Proteins of the adult female Drosophila melanogaster midgut on a defined diet containing 5 ppm manganese [1-238 of 1433]

Midguts were dissected from 4–7-day-old female fruit flies of an isogenic w+ strain raised on a chemically defined diet containing 5 ppm manganese. This diet is the manganese-replete control in a study of dietary manganese depletion. Manganese is the metal cofactor of mitochondrial superoxide dismutase (Sod2), arginase and glutamine synthetase.

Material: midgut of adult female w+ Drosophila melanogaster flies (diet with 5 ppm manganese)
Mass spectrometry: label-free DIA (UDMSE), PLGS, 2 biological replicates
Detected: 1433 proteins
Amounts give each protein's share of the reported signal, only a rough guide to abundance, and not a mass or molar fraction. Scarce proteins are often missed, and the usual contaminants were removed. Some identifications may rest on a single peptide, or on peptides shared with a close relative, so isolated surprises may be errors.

Rank	Gene	Protein name	Amount (%)	Seen in
1	ATPsynbeta	ATP synthase subunit beta, mitochondrial	2.2	2/2
2	Vha68-2	V-type proton ATPase catalytic subunit A isoform 2	1.8	2/2
3	blw	ATP synthase subunit alpha, mitochondrial	1.7	2/2
4	Idh	Isocitrate dehydrogenase	1.6	2/2
5	Act79B	Actin, larval muscle	1.6	2/2
6	Act5C	Actin-5C	1.6	2/2
7	Act57B	Actin-57B	1.4	2/2
8	Act42A	Actin-42A	1.4	2/2
9	Mal-A1	Maltase A1	1.3	2/2
10	Act87E	Actin 87E_ isoform C	1.2	2/2
11	Argk1	Arginine kinase 1	1.1	2/2
12	Hsc70-4	Heat shock 70 kDa protein cognate 4	1.1	2/2
13	Pebp1	LP12095p	1	2/2
14	Vha55	V-type proton ATPase subunit B	1	2/2
15	Argk	Arginine kinase_ isoform G	0.98	2/2
16	alphaTub84B	Tubulin alpha-1 chain	0.86	2/2
17	tobi	RE74917p	0.84	2/2
18	mAcon1	Aconitate hydratase_ mitochondrial	0.84	2/2
19	Adh	Alcohol dehydrogenase	0.81	2/2
20	porin	Voltage-dependent anion-selective channel	0.81	2/2
21	betaTub56D	Tubulin beta-1 chain	0.74	2/2
22	Vha68-1	Vacuolar H[+] ATPase 68kD subunit 1_ isoform B	0.74	2/2
23	Cyp9b2	Cytochrome P450 9b2	0.72	2/2
24	alphaTub84D	Tubulin alpha-3 chain	0.71	2/2
25	eEF1alpha1	Elongation factor 1-alpha 1	0.68	2/2
26	sesB	ADP,ATP carrier protein	0.59	2/2
27	Gapdh2	Glyceraldehyde-3-phosphate dehydrogenase 2	0.58	2/2
28	Cs1	Probable citrate synthase, mitochondrial	0.57	2/2
29	Mdh2	Malate dehydrogenase, mitochondrial	0.57	2/2
30	Hsp83	Heat shock protein 83	0.57	2/2
31	eEF1alpha2	Elongation factor 1-alpha 2	0.55	2/2
32	Vha26	V-type proton ATPase subunit E	0.55	2/2
33	Mhc	Myosin heavy chain, muscle	0.55	2/2
34	anon-WO0140519.24	Aminopeptidase	0.54	2/2
35	Hsc70-3	Endoplasmic reticulum chaperone BiP	0.54	2/2
36	eEF2	Eukaryotic translation elongation factor 2	0.54	2/2
37	Pdi	Protein disulfide-isomerase	0.53	2/2
38	Mal-A6	Maltase A6_ isoform C	0.52	2/2
39	14-3-3zeta	14-3-3 protein zeta	0.51	2/2
40	alphaTub85E	Tubulin alpha-2 chain	0.48	2/2
41	CG5839	Aminopeptidase	0.48	2/2
42	Gapdh1	Glyceraldehyde-3-phosphate dehydrogenase 1	0.47	2/2
43	Gpdh1	Glycerol-3-phosphate dehydrogenase [NAD(+)], cytoplasmic	0.45	2/2
44	Myo61F	Unconventional myosin IC	0.44	2/2
45	Dmel\CG9331	Glyoxylate reductase/hydroxypyruvate reductase	0.44	2/2
46	Vha68-3	H(+)-transporting two-sector ATPase	0.43	2/2
47	UQCR-C2	AT02348p	0.42	2/2
48	Eno	Enolase	0.42	2/2
49	betaTub85D	Tubulin beta-2 chain	0.41	2/2
50	Dmel\CG7470	Delta-1-pyrroline-5-carboxylate synthase	0.4	2/2
51	fabp	Fatty acid binding protein_ isoform C	0.4	2/2
52	GH07925p	Short/branched chain specific acyl-CoA dehydrogenase, mitochondrial	0.4	2/2
53	Ald1	Fructose-bisphosphate aldolase	0.39	2/2
54	ALT	alanine transaminase	0.38	2/2
55	betaTub97EF	Tubulin beta chain	0.38	2/2
56	Gdh	Glutamate dehydrogenase, mitochondrial	0.36	2/2
57	Cat	Catalase	0.36	2/2
58	LManVI	Alpha-mannosidase	0.36	2/2
59	Mal-A7	Maltase A7_ isoform A	0.35	2/2
60	Aldh	Aldehyde dehydrogenase	0.34	2/2
61	mdcds_23070	Uncharacterized protein	0.34	2/2
62	PCB	Pyruvate carboxylase	0.34	2/2
63	RpLP0	Large ribosomal subunit protein uL10	0.34	2/2
64	Echs1	Probable enoyl-CoA hydratase, mitochondrial	0.34	2/2
65	Alat	alanine transaminase	0.34	2/2
66	awd	Nucleoside diphosphate kinase	0.33	2/2
67	AOX1	Aldehyde oxidase 1	0.32	2/2
68	RpS3A	Small ribosomal subunit protein eS1	0.3	2/2
69	Hsp68	Heat shock protein 68	0.29	2/2
70	Dmel\CG3609	Trans-1,2-dihydrobenzene-1,2-diol dehydrogenase	0.29	2/2
71	VhaSFD	V-type proton ATPase subunit H	0.29	2/2
72	Vha44	V-type proton ATPase subunit C	0.28	2/2
73	apolpp	Apolipophorins	0.28	2/2
74	RpS27A	Ubiquitin-ribosomal protein eS31 fusion protein	0.28	2/2
75	Hsp60A	Heat shock protein 60A	0.28	2/2
76	Prx2	Peroxiredoxin 2	0.27	2/2
77	Ar1	Aldo-keto reductase 1B	0.26	2/2
78	Rif1	Telomere-associated protein RIF1	0.26	2/2
79	anon-WO0153538.36	GM14349p	0.26	2/2
80	Arp53D	Actin-like protein 53D	0.26	2/2
81	Dmel\CG6028	GH23390p	0.26	2/2
82	betaTub60D	Tubulin beta-3 chain	0.25	2/2
83	tsr	Cofilin/actin-depolymerizing factor homolog	0.25	2/2
84	EG:BACR7A4.14	EG:BACR7A4.14 protein	0.25	2/2
85	RpL4	Large ribosomal subunit protein uL4	0.25	2/2
86	Ubi-p5E	GH17761p	0.24	2/2
87	14-3-3epsilon	14-3-3 protein epsilon	0.24	2/2
88	COX4	Cytochrome c oxidase subunit 4_ isoform A	0.23	2/2
89	ATPsyngamma	ATP synthase subunit gamma, mitochondrial	0.23	2/2
90	Hsp70Ba	Major heat shock 70 kDa protein Ba	0.23	2/2
91	ATPsynbetaL	ATP synthase subunit beta	0.23	2/2
92	Yp3	Vitellogenin-3	0.23	2/2
93	RpS8	Small ribosomal subunit protein eS8	0.22	2/2
94	GstE3	FI01423p	0.22	2/2
95	Calr	Calreticulin_ isoform B	0.22	2/2
96	Hsc70-1	Heat shock 70 kDa protein cognate 1	0.22	2/2
97	alpha-Spec	Spectrin alpha chain	0.21	2/2
98	Jafrac1	Thioredoxin peroxidase 1_ isoform C	0.21	2/2
99	Nc73EF	Neural conserved at 73EF_ isoform F	0.21	2/2
100	Dmel\CG8036	transketolase	0.21	2/2
101	Ant2	ADP/ATP translocase	0.2	2/2
102	ATPsynO	ATP synthase subunit O, mitochondrial	0.2	2/2
103	Chd64	Transgelin	0.2	2/2
104	sta	Small ribosomal subunit protein uS2	0.2	2/2
105	eEF1gamma	Elongation factor 1-gamma	0.2	2/2
106	Glts	Glutamate synthase [NADH]	0.2	2/2
107	Tkt	transketolase	0.19	2/2
108	RpL14	Large ribosomal subunit protein eL14	0.19	2/2
109	RpL7	Large ribosomal subunit protein uL30	0.19	2/2
110	UQCR-C1	Mitochondrial-processing peptidase subunit beta	0.19	2/2
111	Amy-d	Alpha-amylase B	0.19	2/2
112	Atpalpha	Sodium/potassium-transporting ATPase subunit alpha	0.19	2/2
113	Dmel\CG9674	glutamate synthase (ferredoxin)	0.18	2/2
114	Acaa	HL08109p	0.18	2/2
115	Hsc70-2	Heat shock 70 kDa protein cognate 2	0.18	2/2
116	Vha36-1	V-type proton ATPase subunit D 1	0.18	2/2
117	Cyp6d5	Probable cytochrome P450 6d5	0.18	2/2
118	smp-30	Regucalcin	0.17	2/2
119	Amy-p	Alpha-amylase	0.17	2/2
120	Idh3a	Probable isocitrate dehydrogenase [NAD] subunit alpha, mitochondrial	0.17	2/2
121	LManV	Alpha-mannosidase	0.17	2/2
122	Mfe2	Peroxisomal multifunctional enzyme type 2	0.17	2/2
123	kl-2	Male fertility factor kl2	0.17	1/2
124	CLIP-190	Cytoplasmic linker protein 190_ isoform M	0.16	2/2
125	CG14558	Uncharacterized protein, isoform A	0.16	2/2
126	ERp60	Protein disulfide-isomerase	0.16	2/2
127	Trxr1	Thioredoxin reductase 1, mitochondrial	0.16	2/2
128	Tudor-SN	Staphylococcal nuclease domain-containing protein 1	0.16	2/2
129	Yp1	Vitellogenin-1	0.16	2/2
130	kst	Karst_ isoform E	0.15	2/2
131	Cyp12a4	Probable cytochrome P450 12a4, mitochondrial	0.15	2/2
132	mt:CoII	Cytochrome c oxidase subunit 2	0.15	2/2
133	Sod1	Superoxide dismutase [Cu-Zn]	0.15	2/2
134	Pdxk	Pyridoxal kinase	0.15	2/2
135	RpL23	Large ribosomal subunit protein uL14	0.15	2/2
136	Got2	Aspartate aminotransferase	0.15	2/2
137	Dmel\CG13321	RE03883p	0.15	2/2
138	CG10551	Uncharacterized protein, isoform A	0.15	2/2
139	Fim	FI20019p1	0.15	2/2
140	CG14365	Kramer, isoform L	0.15	1/2
141	Dmel\CG5958	MIP26555p1	0.15	2/2
142	Cyt-c1	Cytochrome c1_ isoform A	0.14	2/2
143	Mpcp2	Phosphate carrier protein, mitochondrial	0.14	2/2
144	RpS16	Small ribosomal subunit protein uS9	0.14	2/2
145	AlaRS	Alanine--tRNA ligase, cytoplasmic	0.14	2/2
146	Fer2LCH	Ferritin	0.14	2/2
147	Rack1	Small ribosomal subunit protein RACK1	0.13	2/2
148	Cndp2	Carnosine dipeptidase 2, isoform A	0.13	2/2
149	RpL13	Large ribosomal subunit protein eL13	0.13	2/2
150	FASN1	Fatty acid synthase 1_ isoform C	0.13	2/2
151	sea	Citrate transport protein	0.13	2/2
152	GstD1	Glutathione S-transferase D1	0.13	2/2
153	eIF4A	Eukaryotic initiation factor 4A	0.13	2/2
154	RpS18	Small ribosomal subunit protein uS13	0.13	2/2
155	Nurf-38	Inorganic pyrophosphatase	0.13	2/2
156	Mcad	Medium-chain specific acyl-CoA dehydrogenase, mitochondrial	0.13	2/2
157	SdhA	Succinate dehydrogenase [ubiquinone] flavoprotein subunit, mitochondrial	0.13	2/2
158	Men-b	Malic enzyme	0.13	2/2
159	Yp2	Vitellogenin-2	0.12	2/2
160	BcDNA:GH28351	GH28351p	0.12	1/2
161	ATPsynB	ATP synthase subunit b, mitochondrial	0.12	2/2
162	wal	Walrus_ isoform A	0.12	2/2
163	Dmel\CG11267	10 kDa heat shock protein, mitochondrial	0.12	2/2
164	Pyk	Pyruvate kinase	0.12	2/2
165	Mp20	Muscle-specific protein 20	0.12	2/2
166	Chc	Clathrin heavy chain	0.12	2/2
167	CG9332	Glyoxylate reductase/hydroxypyruvate reductase	0.12	2/2
168	Gp93	Glycoprotein 93	0.12	2/2
169	Dmel\CG17337	Cytosolic non-specific dipeptidase 2, isoform C	0.12	2/2
170	RpLP1	Large ribosomal subunit protein P1	0.12	2/2
171	ATPsynD	ATP synthase subunit d, mitochondrial	0.12	2/2
172	LCAD	Acyl-coenzyme A oxidase	0.12	2/2
173	RpS3	Small ribosomal subunit protein uS3	0.12	2/2
174	Hsc70-5	Heat shock 70 kDa protein cognate 5	0.12	2/2
175	CG13657	IP12282p	0.11	2/2
176	Dmel\CG9380	Uncharacterized protein, isoform D	0.11	2/2
177	mud	Mushroom body defect_ isoform H	0.11	2/2
178	cathD	CathD_ isoform A	0.11	2/2
179	Pdhb	Pyruvate dehydrogenase E1 component subunit beta, mitochondrial	0.11	2/2
180	beta-Spec	Spectrin beta chain	0.11	2/2
181	AOX3	Aldehyde oxidase 3_ isoform A	0.11	2/2
182	Pgd	6-phosphogluconate dehydrogenase, decarboxylating	0.11	2/2
183	Gip	Putative hydroxypyruvate isomerase	0.11	2/2
184	Tctp	Translationally-controlled tumor protein homolog	0.11	2/2
185	Cyp6g1	Cytochrome P450 6g1	0.11	2/2
186	CT33083	IP11925p	0.11	2/2
187	Phgdh	GH03305p	0.11	2/2
188	Dmel\CG18547	IP11040p	0.11	2/2
189	RpS2	Small ribosomal subunit protein uS5	0.1	2/2
190	Dmel\CG9673	trypsin	0.1	2/2
191	pAbp	Polyadenylate-binding protein	0.1	2/2
192	muc	Dihydrolipoamide acetyltransferase component of pyruvate dehydrogenase complex	0.1	2/2
193	Past1	AT21416p	0.1	2/2
194	Vinc	Vinculin_ isoform B	0.1	2/2
195	Fer1HCH	Ferritin	0.1	2/2
196	Dmel\CG5355	Prolyl endopeptidase	0.1	2/2
197	Ar5	LD24679p	0.1	1/2
198	Dp1	Dodeca-satellite-binding protein 1_ isoform A	0.1	2/2
199	TppII	Tripeptidyl-peptidase 2	0.1	2/2
200	Dmel\CG7900	Amidase domain-containing protein	0.1	2/2
201	Mdh1	Malate dehydrogenase	0.1	2/2
202	cg7461	Very long-chain specific acyl-CoA dehydrogenase, mitochondrial	0.099	2/2
203	Dmel\CG10562	GH10454p	0.099	2/2
204	Svil	Supervillin_ isoform AE	0.098	2/2
205	RpS14b	Small ribosomal subunit protein uS11B	0.098	2/2
206	Got1	Glutamate oxaloacetate transaminase 1_ isoform B	0.098	2/2
207	regucalcin	Regucalcin_ isoform D	0.098	2/2
208	TER94	Transitional endoplasmic reticulum ATPase TER94	0.098	2/2
209	RpL5	Ribosomal protein L5_ isoform G	0.097	2/2
210	RpS4	Small ribosomal subunit protein eS4	0.097	2/2
211	ND-75	NADH-ubiquinone oxidoreductase 75 kDa subunit, mitochondrial	0.097	2/2
212	Glyp	Glycogen phosphorylase	0.097	2/2
213	Gdi	Rab GDP dissociation inhibitor	0.097	2/2
214	Irp-1B	Iron regulatory protein 1B	0.096	2/2
215	Had1	L-gulonate 3-dehydrogenase	0.095	2/2
216	Dmel\CG17597	propanoyl-CoA C-acyltransferase	0.094	2/2
217	Ance	Angiotensin-converting enzyme	0.094	2/2
218	RpS9	Small ribosomal subunit protein uS4	0.094	2/2
219	RpS7	Small ribosomal subunit protein eS7	0.094	2/2
220	Dmel\CG12171	RE01652p	0.094	2/2
221	Mal-A8	Maltase A8	0.093	2/2
222	mesh	Protein mesh	0.093	2/2
223	Prm	Paramyosin, long form	0.092	2/2
224	Mtpalpha	Mitochondrial trifunctional protein alpha subunit_ isoform B	0.092	2/2
225	Dip-B	Dipeptidase B_ isoform A	0.092	2/2
226	RpL10Ab	Large ribosomal subunit protein uL1	0.091	2/2
227	RpL21	Large ribosomal subunit protein eL21	0.091	2/2
228	Gs2	Glutamine synthetase 2 cytoplasmic	0.091	2/2
229	Dlat	dihydrolipoyllysine-residue acetyltransferase	0.089	2/2
230	CT9987	GH07301p	0.089	2/2
231	Dmel\CG7834	Electron transfer flavoprotein subunit beta	0.089	2/2
232	ATPCL	ATP-citrate synthase	0.088	2/2
233	DHC5	Uncharacterized protein	0.088	1/2
234	Trap1	Heat shock protein 75 kDa, mitochondrial	0.087	2/2
235	cbs	Centrosomin's beautiful sister_ isoform A	0.087	2/2
236	CG17896	Probable methylmalonate-semialdehyde/malonate-semialdehyde dehydrogenase [acylating], mitochondrial	0.087	2/2
237	Rpn12R	26S proteasome non-ATPase regulatory subunit 8	0.087	1/2
238	Edem1	alpha-1_2-Mannosidase	0.085	1/2

Mitochondrial ATP synthase subunits and the vacuolar proton pump (V-ATPase) lead the list, fitting an energetically active, acid-secreting absorptive epithelium. Digestive enzymes such as maltases and aminopeptidases, as well as the detoxifying Cyp9b2 and alcohol dehydrogenase, are also prominent. Muscle actins, myosin heavy chain and arginine kinase probably come from the visceral muscle that surrounds the gut, and because actin isoforms share most of their peptides, assignment to individual isoforms is uncertain.